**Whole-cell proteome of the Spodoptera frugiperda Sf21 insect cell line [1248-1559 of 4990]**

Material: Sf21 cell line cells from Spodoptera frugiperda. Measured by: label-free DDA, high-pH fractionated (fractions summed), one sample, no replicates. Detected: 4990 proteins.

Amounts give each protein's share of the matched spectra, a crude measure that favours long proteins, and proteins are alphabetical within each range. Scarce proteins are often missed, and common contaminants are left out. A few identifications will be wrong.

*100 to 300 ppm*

| symbol | accession | protein |
| --- | --- | --- |
| A0A2H1V5P2 | A0A2H1V5P2 | Signal peptidase complex subunit 3 |
| A0A2H1VJ25 | A0A2H1VJ25 | RNA helicase |
| A0A2H1W3Q1 | A0A2H1W3Q1 | Microtubule-associated protein Jupiter |
| A0A9R0EA54 | A0A9R0EA54 | SFRICE_002291 |
| fdl | B1P868 | Beta-hexosaminidase |
| LOC118261912 | A0A2H1W736 | Cyclic GMP-AMP synthase-like receptor |
| LOC118261913 | A0A2H1W5K1 | ADP-ribosylation factor-like protein 8 |
| LOC118261927 | A0A2H1V500 | Translation initiation factor eIF2B subunit gamma |
| LOC118262144 | A0A9R0CTV1 | Rho GTPase-activating protein 1 |
| LOC118262154 | A0A2H1V1C7 | Protein transport protein Sec61 subunit alpha |
| LOC118262205 | A0A2H1W818 | Myotubularin-related protein 9 |
| LOC118262320 | A0A9R0DVQ9 | Neurogenic locus Notch protein isoform X1 |
| LOC118262406 | A0A2H1WVR3 | F-box-like/WD repeat-containing protein TBL1XR1 |
| LOC118262413 | A0A9R0CUD9 | NAD(P) transhydrogenase, mitochondrial |
| LOC118262581 | A0A9R0EF63 | Nitric oxide-associated protein 1 |
| LOC118262626 | A0A2H1W0G5 | Exosome complex component RRP4 |
| LOC118262638 | A0A9R0DUF7 | PAX3- and PAX7-binding protein 1 |
| LOC118262643 | A0A2H1WC16 | Beta-parvin |
| LOC118262649 | A0A9R0CUY1 | Heterogeneous nuclear ribonucleoprotein A1 isoform X1 |
| LOC118262835 | A0A9R0CVC6 | ATP-dependent RNA helicase |
| LOC118262902 | A0A2H1W0K5 | NADH dehydrogenase [ubiquinone] 1 beta subcomplex subunit 8, mitochondrial |
| LOC118262915 | Q962S9 | Large ribosomal subunit protein eL33 |
| LOC118262923 | A0A2H1VBY6 | Sulfiredoxin |
| LOC118262939 | A0A9R0DUY4 | Moesin/ezrin/radixin homolog 1 |
| LOC118263013 | A0A2H1VFD5 | proteasome endopeptidase complex |
| LOC118263114 | A0A2H1VJY5 | non-specific serine/threonine protein kinase |
| LOC118263260 | A0A9R0EFS1 | Uncharacterized protein LOC118263260 |
| LOC118263374 | A0A9R0CW47 | ADP-ribosylation factor-like protein 1 |
| LOC118263401 | A0A9R0EAE3 | histidine--tRNA ligase |
| LOC118263414 | A0A9R0CW41 | Apoptosis inhibitor 5 |
| LOC118263567 | A0A2H1W123 | Ubiquitin-conjugating enzyme E2 G2 |
| LOC118263569 | A0A9R0EFY6 | Pericentriolar material 1 protein isoform X1 |
| LOC118263587 | A0A9R0EA67 | Phospholipase |
| LOC118263681 | S4WXF0 | S-phase kinase-associated protein 1 |
| LOC118263853 | A0A9R0F4E5 | Laminin subunit alpha isoform X1 |
| LOC118263928 | A0A9R0E9L7 | Teneurin-a isoform X1 |
| LOC118263933 | A0A9R0EAA1 | Nuclear pore complex protein Nup50 |
| LOC118263953 | A0A9R0CX24 | Nuclear pore complex protein Nup85 |
| LOC118264006 | A0A9R0E897 | Uncharacterized protein LOC118264006 isoform X1 |
| LOC118264072 | A0A9R0EGU7 | Probable isoaspartyl peptidase/L-asparaginase GA20639 isoform X1 |
| LOC118264311 | A0A9R0CXM7 | Rho GTPase-activating protein 44 isoform X1 |
| LOC118264435 | A0A2H1WTJ1 | SFRICE_014381 |
| LOC118264741 | A0A9R0CY25 | RING-type E3 ubiquitin transferase |
| LOC118264773 | A0A2H1V6G3 | Nuclear protein localization protein 4 homolog isoform X1 |
| LOC118264839 | A0A9R0F404 | Sulfide:quinone oxidoreductase, mitochondrial |
| LOC118265010 | A0A9R0F6X9 | Uncharacterized protein LOC118265010 |
| LOC118265182 | A0A9R0EH32 | Alpha-1,4 glucan phosphorylase |
| LOC118265187 | A0A9R0F619 | Sulfhydryl oxidase |
| LOC118265250 | A0A9R0E7U9 | GRB10-interacting GYF protein 2 isoform X1 |
| LOC118265262 | A0A9R0CYN8 | Spermidine synthase |
| LOC118265266 | A0A9R0CYR9 | KIF-binding protein |
| LOC118265343 | A0A9R0CYQ5 | E3 ubiquitin-protein ligase UBR7 |
| LOC118265487 | A0A9R0EHA3 | Transport and Golgi organization protein 1 isoform X1 |
| LOC118265605 | A0A9R0CZ49 | tRNA (guanosine(18)-2'-O)-methyltransferase TARBP1 |
| LOC118265608 | A0A2H1V0S5 | Acylglycerol kinase, mitochondrial |
| LOC118265754 | A0A9R0CZG6 | Polynucleotide 5'-hydroxyl-kinase NOL9 |
| LOC118265970 | A0A9R0EI10 | Small ribosomal subunit protein uS9m |
| LOC118266349 | A0A9R0DPP0 | Inhibitor of Bruton tyrosine kinase |
| LOC118266624 | A0A2H1VRE1 | Large ribosomal subunit protein uL16 |
| LOC118266682 | A0A9R0EIF3 | cyclin-dependent kinase |
| LOC118266710 | A0A9R0D0U6 | Hemolin |
| LOC118266731 | A0A2H1VBU3 | Putative rRNA methyltransferase |
| LOC118266753 | A0A2H1W1J2 | Ribosome maturation protein SBDS |
| LOC118266775 | A0A9R0D0P2 | Ribosomal protein S6 kinase |
| LOC118266808 | A0A9R0D102 | Tetratricopeptide repeat protein 27 |
| LOC118266874 | A0A9R0EI46 | Armadillo segment polarity protein |
| LOC118266890 | A0A9R0EI50 | Selenoprotein M |
| LOC118266895 | A0A9R0EIA0 | non-specific protein-tyrosine kinase |
| LOC118266918 | A0A9R0EI99 | Rab5 GDP/GTP exchange factor isoform X1 |
| LOC118267071 | A0A9R0D1G5 | TRPL translocation defect protein 14-like |
| LOC118267178 | A0A9R0D1H1 | Transmembrane GTPase Marf |
| LOC118267251 | A0A9R0D1Q8 | RNA-binding protein Musashi homolog Rbp6 isoform X1 |
| LOC118267257 | A0A9R0EIM7 | Endoplasmic reticulum resident protein 44 |
| LOC118267405 | A0A2H1V3Z6 | Nuclear RNA export factor 1 |
| LOC118267489 | A0A9R0D283 | Uncharacterized protein LOC118267489 |
| LOC118267510 | A0A2H1VZG5 | ADP-dependent glucokinase |
| LOC118267616 | A0A9R0D2B5 | Uncharacterized protein LOC118267616 |
| LOC118267629 | A0A9R0DN02 | Mediator of DNA damage checkpoint protein 1 |
| LOC118267707 | A0A9R0D2E9 | Uncharacterized protein LOC118267707 isoform X1 |
| LOC118268230 | A0A9R0D393 | Set1/Ash2 histone methyltransferase complex subunit ASH2 isoform X1 |
| LOC118268242 | A0A9R0EJR4 | Methionine aminopeptidase |
| LOC118268280 | A0A9R0D3D5 | BolA-like protein K11H12.1 |
| LOC118268758 | A0A2H1VWJ8 | SFRICE_005808 |
| LOC118268860 | A0A9R0D430 | Proteasome activator complex subunit 3 isoform X1 |
| LOC118268895 | A0A9R0E7H7 | Uncharacterized protein LOC118268895 isoform X1 |
| LOC118268985 | A0A9R0E5N1 | Arf-GAP with coiled-coil, ANK repeat and PH domain-containing protein 2 |
| LOC118269000 | A0A9R0D4E8 | Uncharacterized protein LOC118269000 isoform X1 |
| LOC118269052 | A0A9R0EKK4 | Protein real-time isoform X1 |
| LOC118269166 | A0A9R0D4N2 | Ribosome biogenesis protein WDR12 homolog |
| LOC118269201 | A0A9R0F0S6 | Histone deacetylase |
| LOC118269206 | A0A2H1WNZ0 | KRR1 small subunit processome component |
| LOC118269293 | A0A9R0EK06 | Rab GTPase-binding effector protein 1 isoform X1 |
| LOC118269484 | A0A9R0EK64 | Rac GTPase-activating protein 1 |
| LOC118269527 | A0A9R0EKH7 | Thioredoxin domain-containing protein 5 homolog |
| LOC118269626 | A0A9R0F4Z5 | Double-strand-break repair protein rad21 homolog isoform X1 |
| LOC118269677 | A0A9R0F5N1 | peptidylprolyl isomerase |
| LOC118269708 | A0A9R0EBU7 | ATP-dependent RNA helicase |
| LOC118269745 | A0A9R0EKE2 | RNA-binding protein squid isoform X1 |
| LOC118269859 | A0A9R0ED42 | TELO2-interacting protein 1 homolog isoform X1 |
| LOC118269996 | A0A2H1W8K1 | Prefoldin subunit 5 |
| LOC118270624 | A0A9R0EKV8 | Protein SHQ1 homolog |
| LOC118270994 | A0A9R0ELB0 | transmembrane protein 131 |
| LOC118271031 | A0A9R0D700 | ADP-ribosylation factor GTPase-activating protein 2 |
| LOC118271117 | A0A9R0DRC6 | DNA-directed RNA polymerase III subunit RPC3 |
| LOC118271127 | A0A9R0EXI3 | Stromal interaction molecule homolog isoform X1 |
| LOC118271180 | A0A9R0DQW4 | AT-rich interactive domain-containing protein 2 |
| LOC118271361 | A0A9R0DRZ1 | phosphatidylinositol-3,5-bisphosphate 3-phosphatase |
| LOC118271573 | A0A9R0D7Q2 | Adenosine kinase |
| LOC118271657 | A0A2H1WT43 | Serine/threonine-protein kinase TOR |
| LOC118271664 | A0A9R0DLR1 | Insulin receptor substrate 1 |
| LOC118271757 | A0A9R0ELV4 | S-adenosylmethionine decarboxylase proenzyme |
| LOC118271889 | A0A9R0ET48 | non-specific serine/threonine protein kinase |
| LOC118271956 | A0A9R0D832 | Serine/threonine-protein kinase RIO3 |
| LOC118271957 | Q8WQI6 | Large ribosomal subunit protein eL34 |
| LOC118272008 | A0A2H1VC35 | Cytochrome c |
| LOC118272028 | A0A9R0DM84 | Ubiquitin conjugation factor E4 B |
| LOC118272418 | A0A9R0D8Z7 | Cyclin-dependent kinase 10 |
| LOC118272501 | A0A2H1V9Y9 | SFRICE_000892 |
| LOC118272623 | A0A9R0D946 | CYFIP-related Rac1 interactor A |
| LOC118272665 | A0A9R0EN51 | RNA exonuclease 5 |
| LOC118273001 | A0A9R0D9X4 | General transcription factor IIF subunit 2 |
| LOC118273123 | A0A9R0EXS4 | Probable hydroxyacid-oxoacid transhydrogenase, mitochondrial |
| LOC118273167 | A0A9R0D9X2 | Mitochondrial import inner membrane translocase subunit |
| LOC118273176 | A0A9R0D9Z0 | Large ribosomal subunit protein uL3m |
| LOC118273203 | A0A9R0ENN2 | [histone H3]-lysine(36) N-trimethyltransferase |
| LOC118273377 | A0A2H1W370 | Golgin subfamily A member 2-like |
| LOC118273386 | A0A9R0ENU6 | Integrator complex subunit 6 isoform X1 |
| LOC118273455 | A0A2H1WRE1 | WD repeat-containing protein 55 homolog |
| LOC118273540 | A0A9R0END2 | EEF1A lysine and N-terminal methyltransferase homolog |
| LOC118273583 | A0A9R0DAV5 | Reticulocalbin-3 |
| LOC118273588 | A0A9R0DB83 | Transmembrane 9 superfamily member |
| LOC118273629 | A0A9R0DSF2 | Patronin-like isoform X1 |
| LOC118273678 | A0A2H1WYQ7 | Ras-related protein Rab-14 |
| LOC118273875 | A0A9R0EBM1 | Ribosome assembly protein 1 |
| LOC118273941 | A0A9R0DBX5 | Protein groucho isoform X1 |
| LOC118273974 | A0A9R0DBG2 | Glutamine synthetase |
| LOC118273991 | Q962S8 | Large ribosomal subunit protein eL36 |
| LOC118274000 | A0A2H1VUK5 | Proteasome subunit beta |
| LOC118274049 | A0A2H1W8T1 | 2-oxoglutarate and iron-dependent oxygenase domain-containing protein 3 |
| LOC118274050 | A0A9R0EEP0 | Dynein heavy chain, cytoplasmic |
| LOC118274067 | A0A2H1VFS1 | Organic cation transporter protein-like |
| LOC118274076 | A0A2H1VVV2 | SFRICE_002237 |
| LOC118274151 | A0A9R0EAL7 | Conserved oligomeric Golgi complex subunit 1 |
| LOC118274160 | A0A9R0DCB8 | Serine/threonine-protein kinase RIO2 |
| LOC118274240 | A0A2H1WCK3 | N-acetylneuraminate-9-phosphate synthase |
| LOC118274247 | A0A9R0EPM5 | tRNA (guanine(26)-N(2))-dimethyltransferase |
| LOC118274296 | A0A2H1VJX2 | RNA-binding protein NOB1 |
| LOC118274300 | A0A2H1VR29 | CD2 antigen cytoplasmic tail-binding protein 2 homolog |
| LOC118274462 | A0A2H1VL54 | Dynein light chain |
| LOC118274478 | A0A2H1V4T4 | Actin-related protein 2/3 complex subunit 4 |
| LOC118274483 | A0A2H1V9A1 | phosphatidylinositol-3,5-bisphosphate 3-phosphatase |
| LOC118274484 | A0A9R0DTM8 | ubiquitinyl hydrolase 1 |
| LOC118274592 | A0A9R0DSY8 | PAX-interacting protein 1 |
| LOC118274617 | A0A9R0DCG6 | Phosphoglycerate mutase |
| LOC118274639 | A0A2H1V2E8 | SFRICE_000619 |
| LOC118274664 | A0A9R0DU87 | Fructose-bisphosphate aldolase |
| LOC118274671 | A0A2H1VFZ6 | Serine/threonine-protein phosphatase |
| LOC118274680 | A0A2H1V0Z9 | Protein unc-45 homolog B |
| LOC118274734 | A0A9R0EP91 | Flt3-interacting zinc finger protein 1 |
| LOC118274735 | A0A9R0DCQ1 | Small nuclear ribonucleoprotein Sm D3 |
| LOC118274793 | A0A9R0DCT1 | Eukaryotic translation initiation factor 4H isoform X1 |
| LOC118275053 | A0A9R0DTR4 | RNA helicase |
| LOC118275175 | A0A2H1W6K4 | SFRICE_005406 |
| LOC118275178 | A0A9R0DD94 | Uncharacterized protein LOC118275178 |
| LOC118275219 | A0A2H1W1V4 | 18S rRNA (guanine-N(7))-methyltransferase |
| LOC118275421 | A0A9R0DDK4 | Cleavage and polyadenylation specificity factor subunit 2 |
| LOC118275423 | A0A2H1WI71 | Nucleolysin TIAR isoform X1 |
| LOC118275445 | A0A9R0DDW1 | Conserved oligomeric Golgi complex subunit 2 |
| LOC118275473 | A0A9R0DDH6 | Kelch repeat and BTB domain-containing protein 2 |
| LOC118275482 | A0A9R0EPN1 | Pre-mRNA-processing factor 39 isoform X1 |
| LOC118275700 | A0A2H1V0I4 | Retinol dehydrogenase 13-like |
| LOC118275830 | A0A9R0DE52 | Exocyst complex component 5 |
| LOC118275886 | A0A9R0DE74 | Tubulin--tyrosine ligase-like protein 12 |
| LOC118275936 | A0A9R0DEK2 | dolichyl-diphosphooligosaccharide--protein glycotransferase |
| LOC118276080 | A0A9R0DEE4 | Cytosolic purine 5'-nucleotidase isoform X1 |
| LOC118276084 | A0A9R0EQZ1 | Ribonuclease |
| LOC118276254 | A0A2H1WRC4 | Sorting nexin-3 |
| LOC118276279 | A0A9R0EC36 | Integrator complex subunit 7 |
| LOC118276549 | A0A9R0F003 | RNA-binding protein 25 |
| LOC118276876 | A0A2H1W8H6 | GTP cyclohydrolase 1 |
| LOC118277063 | A0A9R0DFR9 | peptidylprolyl isomerase |
| LOC118277099 | A0A2H1V0N7 | type I protein arginine methyltransferase |
| LOC118277337 | A0A9R0DRH2 | GMP reductase |
| LOC118277500 | A0A9R0DSC9 | DNA ligase |
| LOC118277503 | A0A9R0DG77 | Mediator of RNA polymerase II transcription subunit 25 |
| LOC118277844 | A0A9R0DGQ6 | Calcineurin-binding protein cabin-1-like |
| LOC118277932 | A0A2H1WII2 | SFRICE_036626 |
| LOC118277999 | A0A2H1WMW9 | pseudouridine 5'-phosphatase |
| LOC118278077 | A0A9R0ERB2 | Klarsicht protein isoform X1 |
| LOC118278149 | A0A2H1X0I7 | Alpha-1,3/1,6-mannosyltransferase ALG2 |
| LOC118278242 | A0A9R0DHQ1 | Septin-interacting protein 1 isoform X1 |
| LOC118278292 | A0A2H1WG20 | Leucine carboxyl methyltransferase 1 |
| LOC118278304 | A0A9R0DHG6 | EH domain-containing protein 3 |
| LOC118278332 | A0A9R0DI02 | Kinesin-like protein |
| LOC118278376 | A0A9R0E5Z4 | Translation initiation factor eIF2B subunit beta |
| LOC118278435 | A0A9R0DI13 | Proteasomal ubiquitin receptor ADRM1 homolog |
| LOC118278468 | A0A2H1X2V1 | SFRICE_000077 |
| LOC118278564 | A0A9R0DHP4 | tetratricopeptide repeat protein 1-like |
| LOC118278601 | A0A9R0F5E5 | Galectin |
| LOC118278928 | A0A5Q0TYX6 | Heat shock 70 kDa protein cognate 5 |
| LOC118279013 | A0A9R0F3V1 | F-box/WD repeat-containing protein 11 |
| LOC118279161 | A0A9R0DI15 | ATP-dependent RNA helicase DHX30-like |
| LOC118279249 | A0A9R0EYY2 | Rho guanine nucleotide exchange factor 2 isoform X2 |
| LOC118279283 | A0A9R0DIQ6 | UBX domain-containing protein 6 isoform X1 |
| LOC118279355 | A0A9R0DI96 | Uncharacterized protein LOC118279355 |
| LOC118279359 | A0A9R0EX70 | Inner centromere protein A |
| LOC118279364 | A0A2H1WMK7 | 6-phosphogluconolactonase |
| LOC118279527 | A0A9R0E411 | Enhancer of polycomb-like protein |
| LOC118279635 | A0A9R0E553 | Dymeclin |
| LOC118279793 | A0A9R0DIK1 | Phosphatidylinositol 4-phosphate 5-kinase type-1 alpha isoform X1 |
| LOC118279950 | A0A9R0F2N9 | Coatomer subunit zeta |
| LOC118280026 | A0A9R0DIW2 | Isochorismatase domain-containing protein 1 |
| LOC118280194 | A0A9R0E3J2 | Protein son of sevenless isoform X1 |
| LOC118280219 | A0A9R0DIY4 | Fatty acyl-CoA reductase |
| LOC118280483 | A0A2H1WEI4 | Isovaleryl-CoA dehydrogenase, mitochondrial |
| LOC118280503 | A0A2H1VR97 | Importin subunit alpha |
| LOC118280571 | A0A9R0DXR0 | Solute carrier family 12 member 9 |
| LOC118280632 | A0A9R0ERY3 | Trehalase |
| LOC118281272 | A0A9R0EZA8 | Uncharacterized protein LOC118281272 isoform X11 |
| LOC118281641 | A0A9R0ESW4 | Translocation protein SEC63 homolog |
| LOC118281674 | A0A9R0DKS6 | Large ribosomal subunit protein mL38 |
| LOC118281790 | A0A9R0E2R5 | FACT complex subunit SSRP1 |
| LOC118282016 | A0A9R0ETK2 | Inorganic pyrophosphatase |
| LOC118282024 | A0A9R0ETD8 | Deoxyribodipyrimidine photo-lyase |
| LOC118282069 | A0A9R0E6V3 | Double-stranded RNA-specific editase Adar |
| LOC118282401 | A0A9R0DLZ0 | Twinfilin |
| LOC126910649 | A0A2H1V870 | ethanolamine-phosphate cytidylyltransferase |
| LOC126910774 | A0A9R0DP50 | Serine/threonine-protein phosphatase |
| LOC126910824 | A0A2H1WHL4 | RNA-binding protein 39 |
| LOC126912421 | A0A9R0E6W3 | Uncharacterized protein LOC126912421 |
| LOC126912641 | A0A2H1WKS5 | Myosin-2 essential light chain isoform X1 |
| LOC126912674 | A0A9R0EAU7 | serine C-palmitoyltransferase |
| LOC126912679 | A0A9R0EAX2 | Reticulon-like protein |
| LOC126912952 | A0A2H1VM24 | Prefoldin subunit 2 |
| LOC126913077 | A0A9R0F7F3 | Centrosome-associated zinc finger protein CP190 |
| RpL11 | Q962U2 | Large ribosomal subunit protein uL5 |
| RpL9 | Q963B7 | Large ribosomal subunit protein uL6 |
| SFRICE_000012 | A0A2H1VGX9 | SFRICE_000012 |
| SFRICE_000110 | A0A2H1VYM4 | allantoinase |
| SFRICE_000409 | A0A2H1VRD4 | GDP-Man:Man(3)GlcNAc(2)-PP-Dol alpha-1,2-mannosyltransferase |
| SFRICE_000567 | A0A2H1VMR4 | SFRICE_000567 |
| SFRICE_000813 | A0A2H1VHW3 | Ubiquitin carboxyl-terminal hydrolase 39 |
| SFRICE_000870 | A0A2H1VP19 | SFRICE_000870 |
| SFRICE_001080 | A0A2H1VA44 | SFRICE_001080 |
| SFRICE_001164 | A0A2H1WU24 | N(4)-(beta-N-acetylglucosaminyl)-L-asparaginase |
| SFRICE_001718 | A0A2H1VAJ9 | SFRICE_001718 |
| SFRICE_001937 | A0A2H1WKC9 | Protein asunder |
| SFRICE_001989 | A0A2H1V1X4 | SFRICE_001989 |
| SFRICE_002105 | A0A2H1WZ21 | DNA polymerase alpha subunit B |
| SFRICE_002759 | A0A2H1WKS8 | Elongin-B |
| SFRICE_002918 | A0A2H1VEI4 | SFRICE_002918 |
| SFRICE_003120 | A0A2H1V3M8 | SFRICE_003120 |
| SFRICE_003270 | A0A2H1VJU1 | SFRICE_003270 |
| SFRICE_003776 | A0A2H1W1S3 | General transcription factor IIE subunit 1 |
| SFRICE_003987 | A0A2H1VUL3 | SFRICE_003987 |
| SFRICE_004004 | A0A2H1V4F9 | acid phosphatase |
| SFRICE_004473 | A0A2H1UZQ0 | tRNA (uracil(54)-C(5))-methyltransferase |
| SFRICE_004479 | A0A2H1VAC5 | SFRICE_004479 |
| SFRICE_004621 | A0A2H1VSX8 | SFRICE_004621 |
| SFRICE_005175 | A0A2H1WQT2 | SFRICE_005175 |
| SFRICE_006018 | A0A2H1VN10 | SFRICE_006018 |
| SFRICE_006258 | A0A2H1W965 | SFRICE_006258 |
| SFRICE_006287 | A0A2H1W7I7 | SFRICE_006287 |
| SFRICE_006340 | A0A2H1VWP4 | Short-chain specific acyl-CoA dehydrogenase, mitochondrial |
| SFRICE_006460 | A0A2H1VD57 | Elongator complex protein 4 |
| SFRICE_006550 | A0A2H1W5C2 | SFRICE_006550 |
| SFRICE_006836 | A0A2H1WSZ4 | Glyoxylate reductase/hydroxypyruvate reductase |
| SFRICE_006891 | A0A2H1W8L0 | SFRICE_006891 |
| SFRICE_006982 | A0A2H1X351 | Mesencephalic astrocyte-derived neurotrophic factor homolog |
| SFRICE_007109 | A0A2H1W8X0 | Calcium-transporting ATPase |
| SFRICE_007553 | A0A2H1WSS2 | hydroxymethylbilane synthase |
| SFRICE_007620 | A0A2H1VAR9 | phosphoinositide 5-phosphatase |
| SFRICE_007935 | A0A2H1V6N9 | SFRICE_007935 |
| SFRICE_008974 | A0A2H1VTP7 | Zinc finger protein 593 homolog |
| SFRICE_009173 | A0A2H1WFS2 | SFRICE_009173 |
| SFRICE_009682 | A0A2H1WEE5 | SFRICE_009682 |
| SFRICE_009902 | A0A2H1V2W4 | SFRICE_009902 |
| SFRICE_010718 | A0A2H1VB16 | DNA ligase 4 |
| SFRICE_010867 | A0A2H1WII3 | ATP synthase subunit b |
| SFRICE_011060 | A0A2H1WNY4 | ADP-ribosyl cyclase/cyclic ADP-ribose hydrolase |
| SFRICE_012171 | A0A2H1VWN8 | mannose-1-phosphate guanylyltransferase |
| SFRICE_012202 | A0A2H1VDD1 | SFRICE_012202 |
| SFRICE_012769 | A0A2H1W918 | SFRICE_012769 |
| SFRICE_012777 | A0A2H1WXA2 | SFRICE_012777 |
| SFRICE_012784 | A0A2H1V5N1 | SFRICE_012784 |
| SFRICE_013365 | A0A2H1WIZ6 | SFRICE_013365 |
| SFRICE_013447 | A0A2H1VTZ8 | SFRICE_013447 |
| SFRICE_013461 | A0A2H1VHK0 | SFRICE_013461 |
| SFRICE_014571 | A0A2H1V7T9 | SFRICE_014571 |
| SFRICE_014851 | A0A2H1WN04 | SFRICE_014851 |
| SFRICE_015105 | A0A2H1WDG2 | Ubiquitin-protein ligase E3C |
| SFRICE_015498 | A0A2H1WIV8 | SFRICE_015498 |
| SFRICE_015528 | A0A2H1WZU5 | histone acetyltransferase |
| SFRICE_016220 | A0A2H1W2I8 | SFRICE_016220 |
| SFRICE_016638 | A0A2H1W0B0 | SFRICE_016638 |
| SFRICE_017158 | A0A2H1W4Y9 | SFRICE_017158 |
| SFRICE_017177 | A0A2H1W5T4 | SFRICE_017177 |
| SFRICE_017571 | A0A2H1X2F4 | SFRICE_017571 |
| SFRICE_017792 | A0A2H1VBY5 | SFRICE_017792 |
| SFRICE_018114 | A0A2H1W9E6 | TIP41-like protein |
| SFRICE_018116 | A0A2H1W9B4 | SFRICE_018116 |
| SFRICE_018358 | A0A2H1VW47 | SFRICE_018358 |
| SFRICE_020618 | A0A2H1WGY8 | SFRICE_020618 |
| SFRICE_022492 | A0A2H1X3F8 | SFRICE_022492 |
| SFRICE_023290 | A0A2H1VNG6 | UDP-glucuronosyltransferase |
| SFRICE_023336 | A0A2H1WRD4 | SFRICE_023336 |
| SFRICE_024089 | A0A2H1VGJ6 | Ribosome production factor 2 homolog |
| SFRICE_026022 | A0A2H1VG27 | Large ribosomal subunit protein eL38 |
| SFRICE_027060 | A0A2H1WMY0 | Endophilin-A |
| SFRICE_029893 | A0A2H1WSE2 | SFRICE_029893 |
| SFRICE_030776 | A0A2H1WCF3 | Tubulin-specific chaperone E |
| SFRICE_035503 | A0A2H1X1J5 | SFRICE_035503 |